== Ovarian proteome of elderly versus young adult female rhesus macaques ==

Whole ovaries were compared between young adult female rhesus macaques aged 7 to 8 years, in their reproductive prime, and elderly females aged 23 to 27. Ovarian aging in primates is marked mainly by depletion of the follicle pool and the oocytes within it.

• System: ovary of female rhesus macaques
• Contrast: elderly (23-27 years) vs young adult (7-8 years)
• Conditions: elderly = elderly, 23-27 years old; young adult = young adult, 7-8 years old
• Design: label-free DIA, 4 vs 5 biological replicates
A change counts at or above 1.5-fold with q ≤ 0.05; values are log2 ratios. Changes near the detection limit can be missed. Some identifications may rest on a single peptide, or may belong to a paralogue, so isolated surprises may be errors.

Of 4303 proteins compared, 3 were higher and 3 lower in “elderly” than in “young adult”.

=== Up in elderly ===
Gene,Accession,Description,Log2 fold change,Replicates agreeing
CWC22,H9FXR9,Pre-mRNA-splicing factor CWC22 homolog,+3.4,2/2
CA1,F7CLQ5,Carbonic anhydrase,+2.3,4/4
PODN,F6SJS8,Podocan,+1.7,4/4

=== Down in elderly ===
Gene,Accession,Protein name,Log2 fold change,Replicates agreeing
EGK_16402,G7MV20,Zinc finger RNA-binding protein,-5.6,3/3
ZP3,F6Q5V7,Zona pellucida sperm-binding protein 3,-4.9,4/4
ZP4,F6UXP5,Zona pellucida sperm-binding protein 4,-4.4,3/3

The zona pellucida glycoproteins ZP3 and ZP4, which coat the oocyte, were far lower in elderly ovaries, consistent with fewer remaining follicles. Podocan, a matrix proteoglycan, and carbonic anhydrase 1, an erythrocyte enzyme that may partly reflect blood content, were higher.